== Sqle (Squalene monooxygenase), Mus musculus ==

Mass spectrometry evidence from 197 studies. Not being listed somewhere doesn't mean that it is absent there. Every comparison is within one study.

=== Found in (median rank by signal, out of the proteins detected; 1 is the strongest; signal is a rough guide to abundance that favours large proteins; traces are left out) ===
CLU177 cells  #660 of 4100 (1 study)
spinal cord neural stem cells  #830 of 5400 (1 study)
Hepa 1-6 cells  #1100 of 6100 (2 studies, 680 to 1600)
neural stem cells  #1500 of 6000 (2 studies, 770 to 2200)
lymph node fibroblastic reticular cells  #1100 of 2800 (1 study)
small intestine epithelium  #1500 of 4200 (2 studies, 1300 to 1600)
hepatocytes  #1900 of 7100 (2 studies, 1400 to 2400)
N9 microglia  #1800 of 6300 (1 study)
intestinal epithelial cells  #2100 of 7300 (1 study)
lung fibroblasts  #2100 of 7100 (1 study)
intestinal organoids  #1900 of 5300 (2 studies, 1800 to 2100)
colon (Mus musculus with Citrobacter rodentium)  #2000 of 4700 (1 study)
activated B cells  #2500 of 7800 (2 studies, 1800 to 3200)
J774A.1 cells  #2300 of 5900 (1 study)
NSC-34 cells  #2700 of 6300 (1 study)
C2C12 cells  #2600 of 6100 (2 studies, 2300 to 3000)
NIH-3T3 cells  #2500 of 5500 (4 studies, 2400 to 3700)
pancreatic islets  #3100 of 8400 (3 studies, 2000 to 3500)
small cell lung cancer cells  #2600 of 5700 (1 study)
colon epithelium (Mus musculus with Citrobacter rodentium)  #2700 of 6300 (1 study)
Neuro-2a cells  #2900 of 7200 (2 studies, 2100 to 3700)
MutuDC cells  #2800 of 6400 (1 study)
BV-2 cells  #2700 of 6200 (3 studies, 2400 to 3600)
KP-1 cells  #2100 of 3600 (1 study)
cortical astrocytes  #2800 of 6500 (1 study)
macrophages  #2600 of 5500 (2 studies, 1600 to 3700)
colon epithelial cells  #3000 of 6800 (3 studies, 2300 to 3000)
cultured hippocampal neurons  #2400 of 4400 (1 study)
γδT17 cells  #2800 of 6100 (1 study)
cortical neurons  #2800 of 5800 (6 studies, 2500 to 4700)
fibroblasts  #3300 of 7900 (1 study)
primary hepatocytes  #2600 of 4900 (2 studies, 2100 to 3200)
cancer-associated fibroblasts  #2800 of 5500 (1 study)
liver  #2900 of 5700 (41 studies, middle half 2400 to 3500)
immortalized bone marrow-derived macrophages  #2700 of 5100 (1 study)
immortalized macrophages  #2700 of 4900 (1 study)
B16 cells  #2900 of 5600 (1 study)
cytotoxic T cells  #3200 of 6600 (5 studies, 2800 to 3600)
hippocampal neurons  #3400 of 7300 (2 studies, 2800 to 4000)
embryonic stem cells  #3200 of 6600 (8 studies, middle half 2200 to 3800)
pancreas  #3500 of 7400 (2 studies, 2300 to 4600)
Hoxb8 progenitor cells  #2800 of 4800 (1 study)
neocortex  #2900 of 5100 (1 study)
dorsal root ganglion  #3600 of 7900 (3 studies, 2500 to 4100)
Th2 cells  #3500 of 7200 (1 study)
B cells  #3500 of 7500 (1 study)
gastric epithelial cells  #2700 of 4400 (1 study)
T cells  #3500 of 7400 (1 study)
ileum  #3200 of 6100 (1 study)
pancreatic cancer cells  #3600 of 7100 (1 study)
colon  #4000 of 8800 (3 studies, 2800 to 4400)
CD8+ T cells  #3500 of 6800 (6 studies, 2600 to 4400)
MIN6 cells  #3900 of 8300 (1 study)
spinal cord stem cell cultures  #3000 of 4900 (1 study)
embryonic fibroblasts  #3600 of 6700 (11 studies, middle half 2900 to 3800)
IMG microglial cells  #3900 of 7700 (2 studies, 3800 to 4000)
brain  #3900 of 7800 (3 studies, 3000 to 5200)
B16-F10 cells  #3800 of 7400 (1 study)
cortical neurons (Mus musculus with West Nile virus)  #3100 of 4800 (1 study)
paw skin  #3700 of 6900 (2 studies, 3500 to 4000)
bone marrow-derived macrophages  #3600 of 6300 (3 studies, 1700 to 4500)
hepatoma cells  #4300 of 8600 (1 study)
kidney  #3800 of 6600 (5 studies, 3600 to 4600)
Ba/F3 cells  #3500 of 5700 (1 study)
primary neurons  #4500 of 9200 (1 study)
somites  #4100 of 7500 (1 study)
calvarial osteoblasts  #3300 of 4800 (1 study)
MEF cells  #3400 of 5100 (1 study)
embryo head  #4100 of 7400 (1 study)
ML-1 cells  #4100 of 7000 (1 study)
mast cells  #4000 of 6600 (1 study)
head  #3700 of 5800 (1 study)
jejunum  #4000 of 6700 (2 studies, 2100 to 5900)
tenocytes  #3900 of 6200 (1 study)
pancreatic cancer organoids  #3500 of 5100 (1 study)
lung adenocarcinoma cells  #3700 of 5500 (1 study)
small intestine  #4200 of 6900 (1 study)
anterior presomitic mesoderm  #4400 of 7500 (1 study)
gastruloids  #3800 of 5500 (1 study)
sciatic nerve  #4300 of 7100 (2 studies, 3900 to 4700)
LM3 cells  #3900 of 5800 (1 study)
MH22a cells  #4200 of 6300 (1 study)
ovary  #4000 of 5900 (1 study)
stomach  #4900 of 7700 (3 studies, 4200 to 4900)
brain endothelial cells  #4800 of 7200 (1 study)
intestine  #5100 of 8000 (1 study)
round spermatids  #4800 of 7000 (1 study)
posterior presomitic mesoderm  #5100 of 7400 (1 study)
spermatogonia  #5100 of 7300 (1 study)

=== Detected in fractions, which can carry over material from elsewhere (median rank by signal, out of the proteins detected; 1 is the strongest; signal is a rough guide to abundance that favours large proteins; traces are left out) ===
mesothelial cells, membranes  #590 of 6000 (1 study)
bone marrow, membranes  #960 of 8500 (1 study)
small intestinal epithelial cells, membranes  #1300 of 6400 (1 study)

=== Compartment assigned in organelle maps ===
endoplasmic reticulum and golgi apparatus  E14TG2a cells
endoplasmic reticulum  cortical neurons

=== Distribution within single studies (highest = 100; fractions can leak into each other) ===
BV-2 cells 100, cultured microglia 14
liver 100, kidney 36, brain 22
paw skin 100, dorsal root ganglion 78, sciatic nerve 31, dorsal spinal cord 29
fractions of neural stem cells: nucleus 100, whole 75, cytosol 30
fractions of 4T1 cells: blebbisomes 100, 2800 g pellet 39, motile vesicles 38, large extracellular vesicles 25, down to small extracellular vesicles 7

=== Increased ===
primary B cells from mouse lymph nodes, activated in culture; LPS + IL-4 stimulation vs naive: quantified only in LPS + IL-4 (n=3)
primary B cells from mouse lymph nodes; activated vs naive: quantified only in Activated control (n=3)
CD19+ B cells sorted from lymph nodes of adult C57BL/6 mice; LPS and IL-4 (24 h) vs naive: quantified only in LPS + IL-4 (n=3)
splenic CD23+ B cells from mice, purified and stimulated in vitro; TLR9 ligand added vs none, in wild-type B cells stimulated with anti-IgM and anti-CD40: 1.4-fold (n=4)
splenic CD23+ B cells from mice, purified and stimulated in vitro; TLR9 ligand added vs none, in Rock1 knockout B cells stimulated with anti-IgM and anti-CD40: 1.3-fold (n=4)
B cells purified from lymph nodes of adult C57BL/6 mice; anti-CD40 (40 h) vs naive: quantified only in CD40 (n=3)
B cells purified from lymph nodes of adult C57BL/6 mice; anti-CD40 + IL-4 (40 h) vs naive: quantified only in CD40 + IL-4 (n=3)
B cells purified from lymph nodes of adult C57BL/6 mice; anti-IgM (40 h) vs naive: quantified only in IgM (n=3)
B cells purified from lymph nodes of adult C57BL/6 mice; anti-IgM + anti-CD40 (40 h) vs naive: quantified only in IgM + CD40 (n=3); this study has 2 more such comparisons
membrane fraction of bone marrow cells from INR leukemic mice cultured ex vivo; methyl beta-cyclodextrin (24 h) vs vehicle: 1.8-fold (n=3)
membrane fraction of bone marrow cells from INR leukemic mice co-cultured with bone marrow endothelial cells; Compound 27 Elovl1 inhibitor (7 days) vs vehicle: 1.6-fold (n=3)
primary CD4+ T cells from mice transduced with an empty vector; CD3/CD28 activation for 24 h vs non-stimulated, empty vector: 1.6-fold (n=4)
primary CD4+ T cells from mice transduced with an empty vector; CD3/CD28 activation for 48 h vs non-stimulated, empty vector: 1.8-fold (n=4)
CD8+ T cells from wild-type mice; CD3/CD28 stimulation for 48 h vs not stimulated, Foxk1 knockout: quantified only in KO 48 h (n=4)
isolated colonic epithelial cells of mice; Citrobacter rodentium infection (14 days) vs uninfected, in epithelial Dhps-deleted mice: 2.5-fold (n=3)
isolated colonic epithelial cells of mice; epithelial Dhps deletion vs floxed control, both infected with Citrobacter rodentium: 2.1-fold (n=3)
EpCAM+ colonic epithelial cells sorted from distal colon of C57BL/6 mice; wild-type C. rodentium-attached cells (6 dpi) vs uninfected: 4.1-fold (n=3)
EpCAM+ colonic epithelial cells sorted from distal colon of C57BL/6 mice; CRM12 C. rodentium-attached cells (6 dpi) vs uninfected: 3.6-fold (n=3)
duodenum of adult MCPT5WT x ST2f/f littermate control mice; Hpb infection (day 14) vs naive, in control mice: 2-fold (n=4)
duodenum of adult MCPT5Cre x ST2f/f mast cell ST2 conditional knockout mice; Hpb infection (day 14) vs naive, in mast cell ST2 cKO mice: 3-fold (n=4)
mouse embryonic stem cells (E14TG2a) differentiated towards epiblast-like cells; 24 h of epiblast-like cell induction vs untreated: 2.4-fold (n=4)
mouse embryonic stem cells (E14TG2a) differentiated towards epiblast-like cells; 48 h of epiblast-like cell induction vs untreated: 1.9-fold (n=4)
mouse embryonic stem cells (E14TG2a) differentiated towards epiblast-like cells; 72 h of epiblast-like cell induction vs untreated: 1.7-fold (n=4)
mouse E14Tg2a embryonic stem cells; epiblast-like stem cells (72 h) vs 2iL ground state: 1.7-fold (n=3)
epiblast-like cells differentiated for 48 h from mouse J1 embryonic stem cells vs naive mouse J1 embryonic stem cells cultured in 2i/LIF; epiblast-like cells (48 h differentiation) vs naive embryonic stem cells, both wild type: 2-fold (n=3)
mouse embryonic stem cell-derived gastruloids; 48 h vs 0 h: 3-fold (n=3)
mouse embryonic stem cell-derived gastruloids; 72 h vs 0 h: 2.2-fold (n=3)
mouse embryonic stem cell-derived gastruloids; 96 h vs 0 h: 2-fold (n=3)
mouse embryonic stem cell-derived gastruloids; 120 h vs 0 h: 1.9-fold (n=3)
mouse H2.35 liver epithelial cells; 0.3 µM remdesivir plus 6 µM ivermectin vs infected DMSO control: 4.5-fold (n=3)
mouse H2.35 liver epithelial cells; 6 µM ivermectin vs infected DMSO control: 4.4-fold (n=3)
mouse H2.35 liver epithelial cells; 10 µM remdesivir vs infected DMSO control: 3-fold (n=3)
intestinal epithelial cells isolated from the colon of mice; wild-type Citrobacter rodentium infection vs uninfected: 1.7-fold (n=2)
kidney of C57BL/6J mice; 4 weeks vs 1 week of age: 1.8-fold (n=10)
kidney of male mice; ischemia-reperfusion injury vs sham, both on methionine-deprived diet: 1.8-fold (n=3)
mitochondria isolated from liver of adult C3H/HeJ mice; DEN-induced tumor vs saline-treated liver: 3.4-fold (n=8)
mitochondria isolated from liver of adult C3H/HeJ mice; DEN-induced tumor vs nontumor tissue of DEN-treated mice: 10-fold (n=9)
liver of mice; Coasy ASO vs control ASO, both on CDAHFD: 2.3-fold (n=6)
liver of male C57BL/6 mice; CCl4 vs olive oil control: 1.4-fold (n=3)
liver tissue of adult male C57BL/6N mice on a high-fat diet; IMT vs vehicle, both on a high-fat diet: 3.9-fold (n=3)
ultrapure mitochondria isolated from liver of adult male C57BL/6N mice on a high-fat diet; IMT vs vehicle, both on a high-fat diet: 8-fold (n=3)
liver of adult male C57BL/6J mice; high-fat diet vs normal chow diet: 2-fold (n=2)
liver of adult male C57BL/6J mice; high-fat diet alternating with ketogenic diet vs high-fat diet alone: 2.9-fold (n=2)
liver of C57BL/6J mice; 4 weeks vs 1 week of age: 2.3-fold (n=10)
livers of adult female mice after 24 h fasting; hepatocyte Tsc1 knockout with RagA GTP vs wild type: 1.3-fold (n=4)
liver of female Lal-/- (lysosomal acid lipase-deficient) mice; lanifibranor (30 mg/kg, 21 days) vs vehicle: 2.2-fold (n=4)
liver of aged male C57BL/6J mice; polypharmacy vs untreated control: 4.3-fold (n=8)
quiescent primary lung fibroblasts from mice, grown to confluence in culture; 450 mOsm/l medium vs 350 mOsm/l control, both at 37 °C: 1.6-fold (n=2)
mouse embryonic fibroblast (MEF) cells; osmotic stress (sucrose 450 mosm/L, 24 h) vs control medium, both mock transfected: 2.8-fold (n=5)
mouse embryonic fibroblast (MEF) cells; osmotic stress (sucrose 450 mosm/L, 24 h) vs control medium, both Bpgm knockdown: 3.2-fold (n=5)
MutuDC dendritic cell line from mouse; CpG vs mock: 1.5-fold (n=3)
MutuDC dendritic cell line from mouse; bafilomycin A1 vs mock: 1.6-fold (n=3)
polysome fraction from neocortex of CD-1 mice; E17 vs E15.5: quantified only in E17 (n=3)
NIH 3T3 mouse fibroblasts embedded in 3D collagen type I matrices; anoxia vs normoxia, both in soft collagen matrix: 3.3-fold (n=3)
NIH 3T3 mouse fibroblasts embedded in 3D collagen type I matrices; anoxia vs normoxia, both in stiff collagen matrix: 1.9-fold (n=3)
pancreatic islets of female mice; beta-cell Vps41 knockout vs floxed control: 3.7-fold (n=3)
sorted male germ cells from mouse testis; zygotene vs leptotene spermatocytes: 1.6-fold (n=3)
splenic B cells from adult C57BL/6J mice; fluvastatin pre-treatment vs none, both LPS + IL-4 in normal medium: 2.5-fold (n=4)
splenic B cells from adult C57BL/6J mice; fluvastatin pre-treatment vs none, both LPS + IL-4 in cholesterol-free medium: 1.6-fold (n=4)
splenic B cells from adult C57BL/6J mice; cholesterol-free vs normal medium, both LPS + IL-4: 2.3-fold (n=4)
subcutaneous white adipose tissue of male C57BL/6J mice; cold (5 °C) vs thermoneutral (30 °C), 3 weeks: 2.2-fold (n=5)

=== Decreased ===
splenic B cells from Cd23-cre mice activated for 24 h on CD40L-expressing feeder cells with IL-4; Eif4a1 knockout vs wild type: 3.4-fold (n=3)
primary B cells from mouse lymph nodes, activated in culture; rapamycin vs no rapamycin, both with anti-IgM + anti-CD40 + IL-4: 1.5-fold (n=3)
brain of C57BL/6J mice; 4 weeks vs 1 week of age: 2.4-fold (n=9)
C2C12 mouse myoblast cell lysates; Igf2 GGCT motif deletion vs wild type: 2.1-fold
cultured mouse cells with wild-type ZNG1; Beng50 vs untreated, wild-type cells: 1.9-fold (n=4)
in vitro activated cytotoxic T lymphocytes from mouse, maintained in IL-2; cycloheximide vs none, during 4.5 h anti-CD3 restimulation, Usp30 knockout: 1.5-fold (n=4)
mouse embryonic fibroblasts and early iPSC colonies during reprogramming with Yamanaka factors; day 3 vs day 0 of reprogramming, CYLD-deficient: 3.3-fold (n=3)
mouse embryonic fibroblasts with non-phosphorylatable eIF2α (S51A, A/A); 200 nM halofuginone (5 h) vs untreated, in eIF2α A/A cells: 1.4-fold (n=2)
mouse embryonic fibroblasts; CLPP siRNA vs non-targeting control siRNA: 2.4-fold (n=4)
mouse embryonic fibroblasts; 1.5 mM IMT (48 h) vs untreated control: quantified only in control siRNA (n=4)
mouse EPP2 pancreatic cancer cells with doxycycline-induced Cas9; Elp3 knockout vs control, both DMSO: 1.5-fold (n=5)
mouse EPP2 pancreatic cancer cells with doxycycline-induced Cas9; Ctu1 knockout vs control, both with 50 nM rapamycin: 1.9-fold (n=5)
mouse EPP2 pancreatic cancer cells with doxycycline-induced Cas9; Elp3 knockout vs control, both with 50 nM rapamycin: 2.2-fold (n=5)
mouse EPP2 pancreatic cancer cells with doxycycline-induced Cas9; 50 nM rapamycin (40 h) vs DMSO in Ctu1 knockout cells: 1.8-fold (n=5)
mouse EPP2 pancreatic cancer cells with doxycycline-induced Cas9; 50 nM rapamycin (40 h) vs DMSO in Elp3 knockout cells: 1.6-fold (n=5)
ileum of mice; treated vs untreated: 2.1-fold (n=8)
immortalized adult-derived mouse microglial (IMG) cells; LPS (24 h) vs untreated, in wild type cells: 1.8-fold (n=3)
immortalized mouse macrophages (wild type); LPS (24 h) vs untreated: 3-fold (n=3)
immortalized mouse macrophages with CRISPR MARCKS knockout; LPS (6 h) vs untreated, in MARCKS knockout cells: 1.6-fold (n=3)
immortalized mouse macrophages with CRISPR MARCKS knockout; LPS (24 h) vs untreated, in MARCKS knockout cells: 3-fold (n=3)
Slc33a1 knockout KPK mouse lung cancer cells; Slc33a1 knockout with empty vector vs Slc33a1 cDNA add-back: 1.6-fold (n=3)
liver of mice; CDAHFD vs regular chow: 1.6-fold (n=6)
liver of mice; 2% cholesterol vs none, both Coasy ASO on CDAHFD: 22-fold (n=6)
liver of mice; advanced NASH (fibrotic) vs normal: 12-fold (n=8)
liver of aged male C57BL/6J mice; deprescribed polypharmacy vs continued polypharmacy: 5.4-fold (n=8)
liver of mice; high-fat diet vs normal chow diet: 4.3-fold (n=8)
quiescent primary lung fibroblasts from mice, grown to confluence in culture; 32 °C vs 37 °C, both in 350 mOsm/l medium: 1.5-fold (n=2)
mouse macrophages in culture; Neisseria OMVs (50 µg/mL, 24 h) vs PBS: 2.2-fold (n=3)
macrophages differentiated in culture from mouse Hoxb8 progenitors with M-CSF; poly(I:C) (10 µg/ml, 24 h) vs untrained: 1.7-fold (n=4)
mouse MBEC4 brain microvascular endothelial cells; low arginine vs normal arginine medium, both with DMSO: 1.6-fold (n=3)
allograft tumors of mouse melanoma cells grown in C57BL/6 mice; Ndufs4 knockout vs non-targeting control: 1.5-fold (n=4)
mouse MH22a hepatoma cells; tirapazamine-resistant subline (kept in 5 µM tirapazamine) vs parental line: 2.4-fold (n=3)
Wnk1 fl/- MLL-AF9 mouse leukaemia cells grown in culture; 4-hydroxytamoxifen-induced Wnk1 deletion vs ethanol: 1.4-fold (n=4)
sciatic nerve of C57BL/6J mice; 14-week-old vs 4-week-old females: 4.8-fold (n=3)
sciatic nerve of 4-week-old female mice; spared nerve injury vs sham surgery, 7 days after: 1.8-fold (n=6)
sciatic nerve of 4-week-old female mice; spared nerve injury vs sham surgery, 14 days after: 2.3-fold (n=5)
sciatic nerve of 12-week-old male mice; spared nerve injury vs sham surgery, 7 days after: 2.7-fold (n=6)
sciatic nerve of 4-week-old male mice; spared nerve injury vs sham surgery, 7 days after: 1.9-fold (n=6)
sciatic nerve of 4-week-old male mice; spared nerve injury vs sham surgery, 14 days after: 2.3-fold (n=6)
back skin of adult mice; cligosiban vs vehicle gel, both with imiquimod: 1.7-fold (n=6)

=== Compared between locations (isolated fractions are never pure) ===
extracellular vesicles from mouse 4T1 breast cancer cells; MoVes vs small EVs: 5.3-fold higher (n=3)
Mus musculus; dorsal spinal cord vs dorsal root ganglia: 2.6-fold lower (n=6)
Mus musculus; kidney vs brain: 1.6-fold higher (n=2)
Mus musculus nuclear extract; kidney vs liver, ZT4: 8.8-fold lower (n=3)
Mus musculus nuclear extract; kidney vs liver, ZT7: 6.8-fold lower (n=3)
Mus musculus; liver vs brain: 4.5-fold higher (n=2)
Mus musculus nuclear extract; lung vs liver, ZT7: 11-fold lower (n=3)
Mus musculus nuclear extract; lung vs liver, ZT10: 12-fold lower (n=3)
mouse neural stem cells; nucleus vs cytosol: 3-fold higher (n=4)